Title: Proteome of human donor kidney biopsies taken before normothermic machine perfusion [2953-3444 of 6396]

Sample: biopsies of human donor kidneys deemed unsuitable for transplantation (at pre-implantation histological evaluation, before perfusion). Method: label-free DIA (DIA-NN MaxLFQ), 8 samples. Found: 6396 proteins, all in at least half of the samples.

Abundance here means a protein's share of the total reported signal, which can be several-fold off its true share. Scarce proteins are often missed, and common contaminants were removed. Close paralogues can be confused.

LYN: 46 ppm; SVIP: 46 ppm; USP39: 46 ppm; PLA2G4F: 46 ppm; GOLGA7: 46 ppm; PPOX: 46 ppm; KANK1: 46 ppm; NOMO3: 46 ppm; FBXL8: 46 ppm; JAK1: 46 ppm; PARS2: 46 ppm; RAB27A: 46 ppm; MT-ND5: 46 ppm; PRKD2: 45 ppm; SUSD2: 45 ppm; CTNNBL1: 45 ppm; MCFD2: 45 ppm; CDK11B: 45 ppm; HSPBP1: 45 ppm; RASA4: 45 ppm; ZNF512: 45 ppm; AFTPH: 45 ppm; EXOG: 45 ppm; PPP1R9B: 45 ppm.
CPSF2: 45 ppm; WDR82: 45 ppm; CSRP1: 45 ppm; AFG2A: 45 ppm; NAALAD2: 45 ppm; WDR45: 45 ppm; PLRG1: 45 ppm; MXRA8: 45 ppm; TMSB10: 45 ppm; RCN3: 45 ppm; QTRT1: 45 ppm; PRPF38A: 45 ppm; NUDT16L1: 45 ppm; UBE3C: 45 ppm; UBA7: 45 ppm; MRPL10: 45 ppm; WDR13: 45 ppm; SIRT5: 45 ppm; ERLEC1: 45 ppm; MAPK9: 45 ppm; BCR: 45 ppm; PLSCR4: 45 ppm; SCAMP1: 45 ppm; COMMD9: 45 ppm.
GIT2: 45 ppm; NUP155: 45 ppm; MAN2C1: 44 ppm; C4BPA: 44 ppm; ZNF148: 44 ppm; PTPRG: 44 ppm; TACC1: 44 ppm; MRI1: 44 ppm; PPIL3: 44 ppm; SRRT: 44 ppm; STXBP3: 44 ppm; SGCE: 44 ppm; SDC4: 44 ppm; ZYG11B: 44 ppm; NISCH: 44 ppm; DERL1: 44 ppm; GGA2: 44 ppm; TOP1: 44 ppm; RRP12: 44 ppm; NCBP2: 44 ppm; PEX11B: 44 ppm; SPON1: 44 ppm; SMPD1: 44 ppm; PYCR2: 44 ppm.
ARSB: 44 ppm; ITIH4: 44 ppm; TPD52L1: 44 ppm; GNL1: 44 ppm; PGGT1B: 44 ppm; CNOT1: 44 ppm; TRAM1: 43 ppm; LGALSL: 43 ppm; B2M: 43 ppm; RMND1: 43 ppm; COG7: 43 ppm; NDUFAF7: 43 ppm; ASNS: 43 ppm; RBMXL1: 43 ppm; CYBRD1: 43 ppm; WDR48: 43 ppm; ARL3: 43 ppm, seen in 7 of 8; VPS25: 43 ppm; RAF1: 43 ppm; AGO2: 43 ppm; NUP37: 43 ppm; PTGIS: 43 ppm; PHC2: 43 ppm; NCKIPSD: 43 ppm.
KANK3: 43 ppm; APOBR: 43 ppm; RCC1: 43 ppm; THUMPD3: 43 ppm; VASP: 43 ppm; BSCL2: 43 ppm; SFRP1: 43 ppm; ADK: 43 ppm; VAMP7: 43 ppm; AMPD2: 43 ppm; ODR4: 43 ppm; CD109: 43 ppm; USP10: 43 ppm; ITPR1: 43 ppm; BLOC1S4: 43 ppm; KIF1C: 42 ppm; HOOK3: 42 ppm; PRKG1: 42 ppm; BAG5: 42 ppm; UNC119B: 42 ppm; EXOC2: 42 ppm; PXDN: 42 ppm; STX6: 42 ppm; NUCB2: 42 ppm.
CLCNKA: 42 ppm; POFUT2: 42 ppm; C1orf198: 42 ppm; PTPRA: 42 ppm; ENOPH1: 42 ppm; AKR1C1: 42 ppm; MRPL13: 42 ppm; HDAC1: 42 ppm; EFEMP2: 42 ppm; UCHL3: 42 ppm; EP300: 42 ppm; FAM177A1: 42 ppm; CCZ1B: 42 ppm; STX18: 42 ppm; TFIP11: 42 ppm; LPCAT4: 42 ppm; PLXNA1: 42 ppm; ANG: 42 ppm; SZT2: 42 ppm; SERBP1: 42 ppm; EIF2AK4: 42 ppm; USP47: 42 ppm; CORO1C: 42 ppm; EBNA1BP2: 41 ppm.
MAPKAPK2: 41 ppm; GPAA1: 41 ppm; RNASE4: 41 ppm; CACNA2D1: 41 ppm; GBA3: 41 ppm; RPP30: 41 ppm; EIF2AK2: 41 ppm; SETX: 41 ppm; PHKA2: 41 ppm; WDR72: 41 ppm; UNC93B1: 41 ppm; LSS: 41 ppm; GCC2: 41 ppm; RIGI: 41 ppm; DMD: 41 ppm; INF2: 41 ppm; LIMCH1: 41 ppm; LRRFIP2: 41 ppm; GABPA: 41 ppm; TGFB1I1: 41 ppm; MCU: 41 ppm; GIT1: 41 ppm; TMEM214: 41 ppm; ITGB5: 41 ppm.
PGM3: 41 ppm; CORO2B: 41 ppm; STAT2: 41 ppm; TBC1D9: 41 ppm; RICTOR: 41 ppm; PPID: 41 ppm; MED23: 41 ppm; NUDT12: 41 ppm; SPP2: 41 ppm; RRM2B: 41 ppm; TCEA1: 41 ppm; CDH11: 40 ppm; NBEA: 40 ppm; PTGES3: 40 ppm; DMAC2: 40 ppm; RFC5: 40 ppm; RECQL5: 40 ppm; HVCN1: 40 ppm; PGP: 40 ppm; FGD4: 40 ppm; TOR1A: 40 ppm; ABCC2: 40 ppm; GADD45GIP1: 40 ppm, seen in 7 of 8; SLC30A1: 40 ppm.
FERMT1: 40 ppm; FER: 40 ppm; BTAF1: 40 ppm; UBE2O: 40 ppm; FCHO2: 40 ppm; TRAPPC2: 40 ppm; ABI3BP: 40 ppm; IFIT5: 40 ppm; HDGFL2: 40 ppm; MARK2: 40 ppm; HPRT1: 40 ppm; LSG1: 40 ppm; CTPS1: 40 ppm; FAM20B: 40 ppm; CKAP5: 40 ppm; MTMR10: 40 ppm; MAGI2: 40 ppm; KIAA0319L: 40 ppm; RASSF8: 40 ppm; TRIP6: 40 ppm; GTF3C1: 40 ppm; ITPR2: 40 ppm; COX5A: 40 ppm; FGL1: 40 ppm.
LUZP1: 40 ppm; ASCC2: 40 ppm; USP24: 40 ppm; Q6ZSR9 (Uncharacterized protein FLJ45252): 40 ppm; CDIPT: 40 ppm; PUS1: 40 ppm; MTHFR: 40 ppm; PPP2R5E: 39 ppm; GEMIN5: 39 ppm; FIP1L1: 39 ppm; ABHD6: 39 ppm; SF3A2: 39 ppm; RPRD1B: 39 ppm; HTRA1: 39 ppm; EIF4G3: 39 ppm; CNTN1: 39 ppm; PTPRC: 39 ppm; PDCD5: 39 ppm; HTATSF1: 39 ppm; FAM91A1: 39 ppm; OXNAD1: 39 ppm; PTH1R: 39 ppm; ITGA7: 39 ppm; POFUT1: 39 ppm.
MRPS17: 39 ppm; DTNBP1: 39 ppm; RUFY2: 39 ppm; WDFY3: 39 ppm; UAP1: 39 ppm; MEAF6: 39 ppm; MICAL1: 39 ppm; MYO15B: 39 ppm; ELMO1: 39 ppm; COPG2: 39 ppm; BOD1L1: 39 ppm; PRKAG2: 39 ppm; MTMR9: 39 ppm; OXA1L: 39 ppm; GBP2: 39 ppm; TRAPPC6B: 39 ppm; ZNF512B: 39 ppm; PSAP: 39 ppm; ELMO3: 39 ppm; FRG1: 39 ppm; NDUFC1: 39 ppm; SLC16A1: 39 ppm; DNAJB4: 39 ppm; EVPL: 39 ppm.
TBCK: 39 ppm; MSRB2: 39 ppm; NUDT9: 39 ppm; RAD21: 39 ppm; C4A: 38 ppm; NUP188: 38 ppm; REPS1: 38 ppm; PEX14: 38 ppm; SMPDL3A: 38 ppm; CHERP: 38 ppm; LCMT1: 38 ppm; LPCAT1: 38 ppm; CTTNBP2NL: 38 ppm; ABLIM3: 38 ppm; GMFB: 38 ppm; ACACA: 38 ppm; ASRGL1: 38 ppm; ABCB10: 38 ppm; ANKRD17: 38 ppm; VNN1: 38 ppm; FOXK1: 38 ppm; HTATIP2: 38 ppm; BPNT2: 38 ppm; CMC2: 38 ppm.
MRPS11: 38 ppm; PSIP1: 38 ppm; TSC2: 38 ppm; ARFGAP2: 38 ppm; CUL1: 38 ppm; NUP160: 38 ppm; DRG1: 38 ppm; CLASP1: 38 ppm; ATXN3: 38 ppm; SIPA1L1: 38 ppm; SDF2L1: 38 ppm; UBE2Q1: 38 ppm; FLAD1: 38 ppm; IGF2BP2: 38 ppm; PHLDB1: 38 ppm; CUL9: 38 ppm; NUP85: 38 ppm; TAP1: 38 ppm; PELP1: 38 ppm; SUN1: 38 ppm; FKBP15: 38 ppm; DIO1: 38 ppm; PLOD1: 38 ppm; TSG101: 38 ppm.
SLC30A7: 38 ppm; HAX1: 38 ppm; TMOD1: 38 ppm; C6orf120: 38 ppm; TRIM56: 38 ppm; GCDH: 38 ppm; TRIP12: 38 ppm; RUFY3: 38 ppm; PDGFRA: 38 ppm; BLOC1S3: 38 ppm; CAB39: 38 ppm; CFAP20: 37 ppm; PRPSAP1: 37 ppm; TACC2: 37 ppm; ARHGEF16: 37 ppm; TUBGCP3: 37 ppm; PRKCE: 37 ppm; TICAM2: 37 ppm; CRABP1: 37 ppm; MMS19: 37 ppm; SMARCA1: 37 ppm; PIGT: 37 ppm; ARHGAP5: 37 ppm; CSPG4: 37 ppm.
TMEM143: 37 ppm; CRYBG1: 37 ppm; LMF2: 37 ppm; RPL38: 37 ppm; RPL11: 37 ppm; NBN: 37 ppm; MAN2B1: 37 ppm; SNX8: 37 ppm; UBE2G1: 37 ppm; CD248: 37 ppm; TRA2B: 37 ppm, seen in 7 of 8; SLC25A30: 37 ppm; SERINC1: 37 ppm; VCPIP1: 37 ppm; CHKB: 37 ppm; DOCK6: 37 ppm; PTPN6: 37 ppm; APOA5: 37 ppm; CCDC127: 37 ppm; SARAF: 37 ppm; HCK: 37 ppm; ZFYVE1: 37 ppm; GTF2F2: 37 ppm; GUCY1B1: 37 ppm.
POLRMT: 37 ppm; SCLY: 37 ppm; NCK1: 37 ppm; GPR89A: 36 ppm; STXBP1: 36 ppm; NSDHL: 36 ppm; CDK4: 36 ppm; MYCBP2: 36 ppm; SYNPO2: 36 ppm; SNRPF: 36 ppm; AGO3: 36 ppm; UBE2J1: 36 ppm; NUP153: 36 ppm; EXOC5: 36 ppm; GATB: 36 ppm; BLTP2: 36 ppm; RPS17: 36 ppm; COQ10A: 36 ppm; BMS1: 36 ppm; WDR59: 36 ppm; DNAJC7: 36 ppm; TMEM94: 36 ppm; PTMS: 36 ppm; DENR: 36 ppm.
ATXN2L: 36 ppm; PWP2: 36 ppm; GBA2: 36 ppm; ARMCX1: 36 ppm; CD2BP2: 36 ppm; ST3GAL1: 36 ppm; MRPL19: 36 ppm; NF2: 36 ppm; GPKOW: 36 ppm; GRB7: 36 ppm; IGSF3: 36 ppm; CRYBG3: 36 ppm; GNA11: 36 ppm; NPC1: 36 ppm; TMEM87A: 36 ppm; STK10: 36 ppm; DNAJB6: 36 ppm; C1GALT1C1: 36 ppm; GALNS: 36 ppm; POLR2C: 36 ppm; ZAP70: 36 ppm; PAAF1: 36 ppm; ARRDC1: 36 ppm; RFK: 36 ppm.
WASL: 36 ppm; NDUFAF1: 36 ppm; LMTK2: 36 ppm; RBM25: 36 ppm; ITPK1: 35 ppm; THYN1: 35 ppm; DNAJC10: 35 ppm; DNM1: 35 ppm; NTMT1: 35 ppm; GALNT7: 35 ppm; RTCA: 35 ppm; WDR7: 35 ppm; RBP7: 35 ppm; ZNF185: 35 ppm; PDK1: 35 ppm; NUP214: 35 ppm; CADM1: 35 ppm; UGT2B10: 35 ppm; MOSPD2: 35 ppm; BAZ1B: 35 ppm; PDP1: 35 ppm; DDX60: 35 ppm; UBE3A: 35 ppm; NEMF: 35 ppm.
ATL2: 35 ppm; RAP1GAP: 35 ppm; GYS1: 35 ppm; PIK3C3: 35 ppm; SEMA4B: 35 ppm; MNDA: 35 ppm; FCGR3A: 35 ppm, seen in 7 of 8; AHCYL1: 35 ppm; CLSTN1: 35 ppm; BTN3A3: 35 ppm; CLIC2: 35 ppm; PIK3C2A: 35 ppm; INTS3: 35 ppm; ORC4: 35 ppm; RAP1GDS1: 35 ppm; LYPLA2: 35 ppm; GNE: 34 ppm; CLASP2: 34 ppm; PPP6R3: 34 ppm; VPS53: 34 ppm; VAMP5: 34 ppm; RECQL: 34 ppm; DERA: 34 ppm; PHKG2: 34 ppm.
RFC1: 34 ppm; NFKB2: 34 ppm; SELENOS: 34 ppm; LIPC: 34 ppm, seen in 7 of 8; SGCD: 34 ppm; CYBB: 34 ppm; SCAF4: 34 ppm; MTMR1: 34 ppm; IFIT1: 34 ppm; XPOT: 34 ppm; SVIL: 34 ppm; KIF3A: 34 ppm; ALOX5: 34 ppm; MINPP1: 34 ppm; ALOX5AP: 34 ppm; NFASC: 34 ppm; PPP5C: 34 ppm; ITGAM: 34 ppm; ATP2C1: 34 ppm; COG6: 34 ppm; MRM3: 34 ppm; PTPN12: 34 ppm; WDR81: 34 ppm; PTPRF: 34 ppm.
PTPN2: 34 ppm; PDE4DIP: 34 ppm; MTMR6: 34 ppm; GPRC5A: 34 ppm, seen in 7 of 8; ZZEF1: 34 ppm; TRIM21: 34 ppm; LRRC8A: 34 ppm; PELO: 34 ppm; TOMM34: 34 ppm; COG4: 34 ppm; STX3: 34 ppm; FAF1: 34 ppm.